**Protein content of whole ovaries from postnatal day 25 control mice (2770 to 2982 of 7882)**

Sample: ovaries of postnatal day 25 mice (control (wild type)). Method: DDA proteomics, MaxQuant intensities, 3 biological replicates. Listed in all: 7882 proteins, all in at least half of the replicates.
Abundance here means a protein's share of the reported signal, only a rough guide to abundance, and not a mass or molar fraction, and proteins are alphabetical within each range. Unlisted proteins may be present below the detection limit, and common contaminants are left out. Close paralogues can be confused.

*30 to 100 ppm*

| gene | description |
| --- | --- |
| Acaca | Acetyl-CoA carboxylase 1 |
| Acy3 | N-acyl-aromatic-L-amino acid amidohydrolase (carboxylate-forming) |
| Akr1b7 | Aldo-keto reductase family 1 member B7 |
| Aldh16a1 | Aldehyde dehydrogenase family 16 member A1 |
| Aldh4a1 | Delta-1-pyrroline-5-carboxylate dehydrogenase, mitochondrial |
| Anapc2 | Anaphase-promoting complex subunit 2 |
| Aqr | RNA helicase aquarius |
| Arfgap3 | ADP-ribosylation factor GTPase-activating protein 3 |
| Armc1 | Armadillo repeat-containing protein 1 |
| Arpc1a | Actin-related protein 2/3 complex subunit 1A |
| Aspn | Asporin |
| Atp6v1f | V-type proton ATPase subunit F |
| Bag3 | BAG family molecular chaperone regulator 3 |
| Bop1 | Ribosome biogenesis protein BOP1 |
| Bpnt2 | Golgi-resident adenosine 3',5'-bisphosphate 3'-phosphatase |
| Brd7 | Bromodomain-containing protein 7 |
| Cacna2d1 | Voltage-dependent calcium channel subunit alpha-2/delta-1 |
| Camk1 | Calcium/calmodulin-dependent protein kinase type 1 |
| Cast | Calpastatin |
| Cbll1 | E3 ubiquitin-protein ligase Hakai |
| Ccdc12 | Coiled-coil domain-containing protein 12 |
| Ccdc6 | Coiled-coil domain-containing protein 6 |
| Ccdc90b | Coiled-coil domain-containing protein 90B, mitochondrial |
| Cd151 | CD151 antigen |
| Cd2bp2 | CD2 antigen cytoplasmic tail-binding protein 2 |
| Cd36 | Platelet glycoprotein 4 |
| Cdc42ep1 | Cdc42 effector protein 1 |
| Celf2 | CUGBP Elav-like family member 2 |
| Cers5 | Ceramide synthase 5 |
| Cfap20 | Cilia- and flagella-associated protein 20 |
| Chmp2b | Charged multivesicular body protein 2b |
| Ciapin1 | Anamorsin |
| Ckap5 | Cytoskeleton-associated protein 5 |
| Cks2 | Cyclin-dependent kinases regulatory subunit 2 |
| Clpb | Mitochondrial disaggregase |
| Cnot3 | CCR4-NOT transcription complex subunit 3 |
| Col11a1 | Collagen alpha-1(XI) chain |
| Commd3 | COMM domain-containing protein 3 |
| Cpe | Carboxypeptidase E |
| Cplx2 | Complexin-2 |
| Ctr9 | RNA polymerase-associated protein CTR9 homolog |
| Ctsc | Dipeptidyl peptidase 1 |
| Cul4a | Cullin-4A |
| Dcaf7 | DDB1- and CUL4-associated factor 7 |
| Dctd | Deoxycytidylate deaminase |
| Ddah1 | N(G),N(G)-dimethylarginine dimethylaminohydrolase 1 |
| Ddx41 | Probable ATP-dependent RNA helicase DDX41 |
| Dera | Deoxyribose-phosphate aldolase |
| Dhrs7 | Dehydrogenase/reductase SDR family member 7 |
| Dnajc7 | DnaJ homolog subfamily C member 7 |
| Efhd2 | EF-hand domain-containing protein D2 |
| Egfr | Epidermal growth factor receptor |
| Elp2 | Elongator complex protein 2 |
| Emc10 | ER membrane protein complex subunit 10 |
| Engase | Cytosolic endo-beta-N-acetylglucosaminidase |
| Epm2aip1 | EPM2A-interacting protein 1 |
| Exosc4 | Exosome complex component RRP41 |
| Exosc6 | Exosome complex component MTR3 |
| Fam114a1 | Protein Noxp20 |
| Fam20b | Glycosaminoglycan xylosylkinase |
| Fntb | Protein farnesyltransferase subunit beta |
| Gapvd1 | GTPase-activating protein and VPS9 domain-containing protein 1 |
| Gclm | Glutamate--cysteine ligase regulatory subunit |
| Gfer | FAD-linked sulfhydryl oxidase ALR |
| Git1 | ARF GTPase-activating protein GIT1 |
| Gmppb | Mannose-1-phosphate guanylyltransferase catalytic subunit beta |
| Gpaa1 | GPI-anchor transamidase component GPAA1 |
| Gpkow | G-patch domain and KOW motifs-containing protein |
| Gpx8 | Probable glutathione peroxidase 8 |
| Gsk3b | Glycogen synthase kinase-3 beta |
| Gss | Glutathione synthetase |
| Gtf2a1 | Transcription initiation factor IIA subunit 1 |
| Gtf2a2 | Transcription initiation factor IIA subunit 2 |
| Gtf2b | Transcription initiation factor IIB |
| Hagh | Hydroxyacylglutathione hydrolase, mitochondrial |
| Hirip3 | HIRA-interacting protein 3 |
| Hk2 | Hexokinase-2 |
| Hs1bp3 | HCLS1-binding protein 3 |
| Hsdl2 | Hydroxysteroid dehydrogenase-like protein 2 |
| Ifi30 | Gamma-interferon-inducible lysosomal thiol reductase |
| Ifi35 | Interferon-induced 35 kDa protein homolog |
| Igbp1 | Immunoglobulin-binding protein 1 |
| Ikbip | Inhibitor of nuclear factor kappa-B kinase-interacting protein |
| Ipo11 | Importin-11 |
| Itih2 | Inter-alpha-trypsin inhibitor heavy chain H2 |
| Kdm3b | Lysine-specific demethylase 3B |
| KV2A7_MOUSE | Ig kappa chain V-II region 26-10 |
| L2hgdh | L-2-hydroxyglutarate dehydrogenase, mitochondrial |
| Lamtor1 | Ragulator complex protein LAMTOR1 |
| Lamtor3 | Ragulator complex protein LAMTOR3 |
| Lgals9 | Galectin-9 |
| Lig3 | DNA ligase 3 |
| Macrod1 | ADP-ribose glycohydrolase MACROD1 |
| Map2k4 | Dual specificity mitogen-activated protein kinase kinase 4 |
| Mapk8 | Mitogen-activated protein kinase 8 |
| Mapk9 | Mitogen-activated protein kinase 9 |
| Mcmbp | Mini-chromosome maintenance complex-binding protein |
| Mex3c | RNA-binding E3 ubiquitin-protein ligase MEX3C |
| Mien1 | Migration and invasion enhancer 1 |
| Mob2 | MOB kinase activator 2 |
| Mpc1 | Mitochondrial pyruvate carrier 1 |
| Mpp1 | 55 kDa erythrocyte membrane protein |
| Mrpl14 | Large ribosomal subunit protein uL14m |
| Mrpl15 | Large ribosomal subunit protein uL15m |
| Mrpl17 | Large ribosomal subunit protein bL17m |
| Mrpl24 | Large ribosomal subunit protein uL24m |
| Mrpl39 | Large ribosomal subunit protein mL39 |
| Mrpl47 | Large ribosomal subunit protein uL29m |
| Mrpl9 | Large ribosomal subunit protein bL9m |
| Mrps23 | Small ribosomal subunit protein mS23 |
| Mrps31 | Small ribosomal subunit protein mS31 |
| Msrb2 | Methionine-R-sulfoxide reductase B2, mitochondrial |
| Mta3 | Metastasis-associated protein MTA3 |
| Myo6 | Unconventional myosin-VI |
| Nacc1 | Nucleus accumbens-associated protein 1 |
| Nadk2 | NAD kinase 2, mitochondrial |
| Napg | Gamma-soluble NSF attachment protein |
| Ncald | Neurocalcin-delta |
| Ncam1 | Neural cell adhesion molecule 1 |
| Ncbp3 | Nuclear cap-binding protein subunit 3 |
| Ncor1 | Nuclear receptor corepressor 1 |
| Ndrg3 | Protein NDRG3 |
| Ndufaf1 | Complex I intermediate-associated protein 30, mitochondrial |
| Nectin1 | Nectin-1 |
| Nek7 | Serine/threonine-protein kinase Nek7 |
| Nit1 | Deaminated glutathione amidase |
| Ntmt1 | N-terminal Xaa-Pro-Lys N-methyltransferase 1 |
| Nudt4 | Diphosphoinositol polyphosphate phosphohydrolase 2 |
| Nup35 | Nucleoporin NUP35 |
| Ocrl | Inositol polyphosphate 5-phosphatase OCRL |
| Pacc1 | Proton-activated chloride channel |
| Pals2 | Protein PALS2 |
| Pbk | Lymphokine-activated killer T-cell-originated protein kinase |
| Pcm1 | Pericentriolar material 1 protein |
| Pcolce | Procollagen C-endopeptidase enhancer 1 |
| Pcyt1a | Choline-phosphate cytidylyltransferase A |
| Pde6d | Retinal rod rhodopsin-sensitive cGMP 3',5'-cyclic phosphodiesterase subunit delta |
| Pdgfrb | Platelet-derived growth factor receptor beta |
| Pdp1 | [Pyruvate dehydrogenase [acetyl-transferring]]-phosphatase 1, mitochondrial |
| Pgs1 | CDP-diacylglycerol--glycerol-3-phosphate 3-phosphatidyltransferase, mitochondrial |
| Phf6 | PHD finger protein 6 |
| Pi4ka | Phosphatidylinositol 4-kinase alpha |
| Pla2g15 | Lysosomal phospholipase A and acyltransferase |
| Poglut2 | Protein O-glucosyltransferase 2 |
| Pold3 | DNA polymerase delta subunit 3 |
| Polr3f | DNA-directed RNA polymerase III subunit RPC6 |
| Ppp1r10 | Serine/threonine-protein phosphatase 1 regulatory subunit 10 |
| Ppp1r21 | Protein phosphatase 1 regulatory subunit 21 |
| Ppp4r1 | Serine/threonine-protein phosphatase 4 regulatory subunit 1 |
| Ppt2 | Lysosomal thioesterase PPT2 |
| Psph | Phosphoserine phosphatase |
| Qrich1 | Transcriptional regulator QRICH1 |
| Qtrt1 | Queuine tRNA-ribosyltransferase catalytic subunit 1 |
| Rabep1 | Rab GTPase-binding effector protein 1 |
| Rbm7 | RNA-binding protein 7 |
| Rbp4 | Retinol-binding protein 4 |
| Rcsd1 | CapZ-interacting protein |
| Rdh11 | Retinol dehydrogenase 11 |
| Rhot2 | Mitochondrial Rho GTPase 2 |
| Rilpl2 | RILP-like protein 2 |
| Rnf20 | E3 ubiquitin-protein ligase BRE1A |
| Rnf40 | E3 ubiquitin-protein ligase BRE1B |
| Rock1 | Rho-associated protein kinase 1 |
| Rrp9 | U3 small nucleolar RNA-interacting protein 2 |
| Rsl1d1 | Ribosomal L1 domain-containing protein 1 |
| Rwdd1 | RWD domain-containing protein 1 |
| Scamp3 | Secretory carrier-associated membrane protein 3 |
| Sec16a | Protein transport protein Sec16A |
| Sec63 | Translocation protein SEC63 homolog |
| Serpina3n | Serine protease inhibitor A3N |
| Shc1 | SHC-transforming protein 1 |
| Sirt1 | NAD-dependent protein deacetylase sirtuin-1 |
| Smad3 | Mothers against decapentaplegic homolog 3 |
| Smarca2 | SWI/SNF-related matrix-associated actin-dependent regulator of chromatin subfamily A member 2 |
| Sms | Spermine synthase |
| Spryd4 | SPRY domain-containing protein 4 |
| Src | Proto-oncogene tyrosine-protein kinase Src |
| St3gal5 | Lactosylceramide alpha-2,3-sialyltransferase |
| Stat5b | Signal transducer and activator of transcription 5B |
| Stk4 | Serine/threonine-protein kinase 4 |
| Stn1 | CST complex subunit STN1 |
| Supv3l1 | ATP-dependent RNA helicase SUPV3L1, mitochondrial |
| Sympk | Symplekin |
| Tanc1 | Protein TANC1 |
| Tars2 | Threonine--tRNA ligase, mitochondrial |
| Tbc1d10a | TBC1 domain family member 10A |
| Tceal9 | Transcription elongation factor A protein-like 9 |
| Tex30 | Testis-expressed protein 30 |
| Thoc7 | THO complex subunit 7 homolog |
| Tjp2 | Tight junction protein 2 |
| Tmed3 | Transmembrane emp24 domain-containing protein 3 |
| Tollip | Toll-interacting protein |
| Tox4 | TOX high mobility group box family member 4 |
| Trmt2a | tRNA (uracil-5-)-methyltransferase homolog A |
| Trps1 | Zinc finger transcription factor Trps1 |
| Ttc1 | Tetratricopeptide repeat protein 1 |
| Ttc27 | Tetratricopeptide repeat protein 27 |
| Tut4 | Terminal uridylyltransferase 4 |
| Txlna | Alpha-taxilin |
| Ube2h | Ubiquitin-conjugating enzyme E2 H |
| Ubp1 | Upstream-binding protein 1 |
| Ubr4 | E3 ubiquitin-protein ligase UBR4 |
| Usp19 | Ubiquitin carboxyl-terminal hydrolase 19 |
| Usp48 | Ubiquitin carboxyl-terminal hydrolase 48 |
| Vcpip1 | Deubiquitinating protein VCPIP1 |
| Vps13b | Intermembrane lipid transfer protein VPS13B |
| Vps35l | VPS35 endosomal protein-sorting factor-like |
| Vps36 | Vacuolar protein-sorting-associated protein 36 |
| Wasl | Actin nucleation-promoting factor WASL |
| Yipf5 | Protein YIPF5 |
| Znf281 | Zinc finger protein 281 |
| Znf385b | Zinc finger protein 385B |
| Znf638 | Zinc finger protein 638 |